== Homo sapiens GUF1 Translation factor GUF1, mitochondrial (entries 1 to 159 of 319) ==

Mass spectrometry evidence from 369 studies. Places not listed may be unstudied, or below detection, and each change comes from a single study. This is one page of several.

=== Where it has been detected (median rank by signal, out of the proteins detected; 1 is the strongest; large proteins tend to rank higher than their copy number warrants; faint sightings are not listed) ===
  D283 Med cells — rank 1300 of 9600 (1 study)
  NCI-H929 cells — rank 1900 of 8500 (1 study)
  honeycomb cyst airway — rank 1300 of 3500 (1 study)
  N/TERT-1 keratinocytes — rank 1800 of 6900 (1 study)
  interventricular septum — rank 1700 of 5400 (1 study)
  kidney tubulointerstitium — rank 1900 of 6800 (1 study)
  GP2d cells — rank 1900 of 6200 (1 study)
  JJN-3 cells — rank 2200 of 8400 (1 study)
  proximal tubular epithelial cells — rank 2000 of 6400 (1 study)
  lung endothelial cells — rank 2300 of 8500 (1 study)
  liver endothelial cells — rank 2400 of 8400 (1 study)
  brain endothelial cells — rank 2400 of 8500 (1 study)
  cultured breast cell line — rank 2200 of 6900 (1 study)
  kidney endothelial cells — rank 2400 of 8500 (1 study)
  HPAC cells — rank 2100 of 6100 (1 study)
  H1299 cells — rank 2300 of 7300 (3 studies, 2000 to 3500)
  blood outgrowth endothelial cells — rank 2500 of 8300 (1 study)
  MelJuSo cells — rank 2300 of 6700 (1 study)
  prefrontal cortex — rank 2600 of 8500 (1 study)
  aortic endothelial cells — rank 2700 of 8600 (1 study)
  occipital artery — rank 1900 of 4200 (1 study)
  MAST109 cells — rank 2800 of 8700 (1 study)
  Flp-In T-REx 293 cells — rank 2700 of 8300 (1 study)
  HEL cells — rank 2200 of 5500 (1 study)
  LS180 cells — rank 3200 of 11000 (1 study)
  U2OS cells — rank 2600 of 7400 (9 studies, middle half 2500 to 4000)
  PSN1 cells — rank 3000 of 8900 (1 study)
  heart left ventricle — rank 2700 of 6800 (2 studies, 2100 to 3200)
  skeletal muscle — rank 2200 of 4600 (2 studies, 1900 to 2500)
  fibroblasts (Homo sapiens with Human betaherpesvirus 5) — rank 2700 of 6900 (1 study)
  HFFF-TERT fibroblasts (Homo sapiens with Human betaherpesvirus 5) — rank 2900 of 7800 (1 study)
  prostate tumor orthograft (Homo sapiens with Mus musculus) — rank 1800 of 3100 (1 study)
  SW1710 cells — rank 1700 of 2500 (1 study)
  HepG2 cells — rank 2800 of 7000 (16 studies, middle half 2200 to 3600)
  LNCaP AI cells — rank 2800 of 6700 (1 study)
  BE(2)-C cells — rank 2900 of 7400 (1 study)
  THP-1 macrophages (Homo sapiens with Vaccinia virus) — rank 2900 of 7200 (1 study)
  cardiac endothelial cells — rank 3200 of 8400 (1 study)
  MEL202 R625G-DEG cells — rank 3100 of 7900 (1 study)
  embryonic stem cells — rank 3300 of 9000 (3 studies, 2900 to 4500)
  VCaP cells — rank 3000 of 7100 (1 study)
  patient-derived tumoroids — rank 2900 of 6600 (1 study)
  OCI cells — rank 1900 of 2900 (1 study)
  293T cells — rank 3100 of 7600 (1 study)
  293T cells (Homo sapiens with Severe acute respiratory syndrome coronavirus 2) — rank 3100 of 7600 (1 study)
  SU.86.86 cells — rank 3200 of 7900 (1 study)
  LX-2 cells — rank 3100 of 7300 (2 studies, 2100 to 4100)
  kidney — rank 2900 of 6400 (1 study)
  colorectal cancer organoids — rank 2900 of 6200 (1 study)
  left ventricle — rank 2900 of 6200 (3 studies, 2700 to 3300)
  HAP1 cells — rank 3100 of 7100 (10 studies, middle half 2500 to 4000)
  Huh7 cells (Homo sapiens with Severe acute respiratory syndrome coronavirus 2) — rank 3200 of 7600 (1 study)
  KM12C cells — rank 3100 of 6800 (1 study)
  LS1034 cells — rank 3300 of 7900 (1 study)
  iPSC-derived neural cells — rank 3400 of 8300 (1 study)
  SaOS-2 cells — rank 2700 of 5400 (2 studies, 2300 to 3200)
  Hep3B2.1-7 cells — rank 3000 of 6600 (1 study)
  kidney cortex — rank 3000 of 6200 (1 study)
  soleus muscle — rank 2600 of 4700 (2 studies, 2300 to 2900)
  induced neurons — rank 3300 of 7600 (3 studies, 2600 to 3700)
  temporal artery — rank 2500 of 4200 (1 study)
  myocardium — rank 3000 of 6000 (1 study)
  HL-60 cells — rank 2900 of 5500 (4 studies, 1300 to 3600)
  MEG-01 cells — rank 3300 of 7300 (2 studies, 2200 to 4400)
  SUM159PT cells — rank 3300 of 7200 (1 study)
  TEX cells — rank 3200 of 6800 (1 study)
  SEM cells — rank 3500 of 8100 (1 study)
  right atrium — rank 2800 of 5200 (2 studies, 2600 to 3100)
  OVCAR-8 cells — rank 3200 of 6600 (1 study)
  differentiated neural progenitor cells — rank 3100 of 5900 (1 study)
  kidney tubular epithelial cells — rank 3800 of 9200 (1 study)
  hepatocytes — rank 2700 of 4600 (2 studies, 2300 to 3100)
  DKFZ-BT66 cells — rank 3000 of 5700 (1 study)
  head and neck squamous cell carcinoma tumor — rank 3800 of 9200 (1 study)
  cancer cell lines — rank 3300 of 6900 (2 studies, 3000 to 3600)
  NB1 cells — rank 3700 of 8300 (2 studies, 2300 to 5000)
  HUVEC — rank 3700 of 8500 (3 studies, 2400 to 6200)
  1321N1 cells — rank 4200 of 11000 (1 study)
  SNU-387 cells — rank 3200 of 6300 (2 studies, 1700 to 4700)
  MIA PaCa-2 cells — rank 3400 of 6800 (5 studies, 3100 to 4600)
  DKFZ-BT40 cells — rank 3100 of 5600 (1 study)
  Mast97 cells — rank 3800 of 8700 (1 study)
  osteosarcoma cells — rank 3500 of 7100 (1 study)
  DU145 cells — rank 3200 of 6000 (1 study)
  esophagus — rank 3200 of 6000 (1 study)
  KYSE-270 cells — rank 3800 of 8300 (1 study)
  cardiac organoids — rank 2900 of 5000 (2 studies, 2100 to 3800)
  LPS141 cells — rank 3800 of 8200 (1 study)
  induced pluripotent stem cells — rank 3700 of 7700 (12 studies, middle half 3100 to 4300)
  RC-K8 cells — rank 3700 of 7800 (1 study)
  H9 embryonic stem cells — rank 2800 of 4600 (1 study)
  left atrium — rank 3100 of 5300 (1 study)
  U937 cells — rank 3400 of 6400 (3 studies, 2900 to 4000)
  THP-1 macrophages — rank 3400 of 6300 (2 studies, 3100 to 3600)
  K029A cells — rank 3300 of 6300 (1 study)
  HCT116 cells — rank 3500 of 7000 (12 studies, middle half 3300 to 3700)
  NCI-H1975 cells — rank 3800 of 7900 (1 study)
  T-REx-293 cells — rank 4000 of 8900 (1 study)
  SNU-423 cells — rank 3500 of 6600 (1 study)
  143B cells — rank 2900 of 4500 (1 study)
  KM12 cells — rank 3200 of 5500 (2 studies, 2500 to 3800)
  blastocyst — rank 3300 of 5800 (1 study)
  BT-20 cells — rank 3900 of 8100 (1 study)
  colon organoids — rank 3700 of 7500 (1 study)
  urothelial cells (Homo sapiens with BK polyomavirus) — rank 3700 of 7500 (1 study)
  MDA-MB-231 cells — rank 3600 of 7100 (8 studies, middle half 3300 to 4200)
  LNCaP cells — rank 3500 of 6500 (4 studies, 2200 to 4300)
  CD4+ T cells — rank 3800 of 7700 (1 study)
  foreskin fibroblasts — rank 4100 of 9000 (1 study)
  SK-MEL-28 cells — rank 4500 of 11000 (1 study)
  prostate cancer cells — rank 4300 of 9600 (1 study)
  MOLM-13 cells — rank 3500 of 6600 (2 studies, 2500 to 4600)
  HaCaT cells (Homo sapiens with Human alphaherpesvirus 1) — rank 3300 of 5800 (1 study)
  urothelial cells — rank 3800 of 7500 (1 study)
  HEK293T cells (Homo sapiens with Severe acute respiratory syndrome coronavirus 2) — rank 3200 of 5200 (1 study)
  SK-MEL-147 cells — rank 3900 of 8000 (1 study)
  BLM cells — rank 3900 of 7700 (1 study)
  induced hepatocytes — rank 3400 of 5900 (1 study)
  organotypic epidermis — rank 3600 of 6700 (1 study)
  Ramos cells — rank 3600 of 6700 (2 studies, 3600 to 3700)
  HEK293 cells — rank 3900 of 7600 (18 studies, middle half 3500 to 4600)
  transplanted colon organoids — rank 3700 of 6700 (1 study)
  mesangial cells — rank 3700 of 6800 (1 study)
  MCF7 cells — rank 4000 of 7800 (5 studies, 3100 to 5000)
  HEK293T cells — rank 3800 of 7200 (16 studies, middle half 3600 to 4500)
  KCNR cells — rank 4200 of 8700 (1 study)
  iPSC-derived endothelial cells — rank 3700 of 6700 (1 study)
  H460 cells — rank 3600 of 6500 (1 study)
  OCI-Ly1 cells — rank 4000 of 7900 (1 study)
  MCF7 and T47D cells — rank 3900 of 7400 (1 study)
  colon goblet cells — rank 3800 of 6800 (1 study)
  HFFF-TERT fibroblasts (Homo sapiens with human cytomegalovirus) — rank 3900 of 7300 (1 study)
  cancer-associated fibroblasts — rank 3800 of 6700 (2 studies, 3600 to 4000)
  Ishikawa cells — rank 3800 of 6800 (1 study)
  THP-1 cells — rank 3600 of 6100 (5 studies, 2600 to 4500)
  valve interstitial cells — rank 4100 of 7600 (1 study)
  SK-OV-3 cells — rank 3200 of 4800 (1 study)
  2-cell embryo — rank 3600 of 6100 (1 study)
  LM2 cells — rank 4000 of 7400 (1 study)
  cultured cancer cells — rank 4300 of 8300 (1 study)
  LS174T cells — rank 3600 of 6000 (1 study)
  LP-1 cells — rank 4200 of 8100 (1 study)
  hippocampus — rank 3300 of 5000 (2 studies, 3000 to 3700)
  pluripotent stem cells — rank 3500 of 5600 (1 study)
  giant cell tumor of bone cells — rank 4000 of 7000 (1 study)
  MCF10A cells — rank 4000 of 7300 (4 studies, 3000 to 4600)
  colorectal tumor — rank 4300 of 8000 (2 studies, 3000 to 5600)
  bone marrow plasma cells — rank 3700 of 5900 (1 study)
  U-87 MG cells — rank 4200 of 7900 (2 studies, 4100 to 4400)
  iPSC-derived midbrain progenitor cells — rank 3900 of 6700 (1 study)
  iPSC-derived neurons — rank 4200 of 7500 (4 studies, 2800 to 4500)
  SW480 cells — rank 4300 of 7900 (5 studies, 4000 to 6300)
  K562 cells — rank 4000 of 7000 (13 studies, middle half 3600 to 4100)
  HFFF2 cells (Homo sapiens with Human betaherpesvirus 5) — rank 4000 of 6800 (1 study)
  HT-1080 cells — rank 4500 of 8500 (2 studies, 3600 to 5400)
  iPSC-derived macrophages — rank 4600 of 9100 (1 study)
  fibroblasts (Homo sapiens with Murine respirovirus) — rank 4200 of 7300 (1 study)
  pericytes — rank 3900 of 6500 (1 study)
  cerebral organoids — rank 3800 of 6100 (1 study)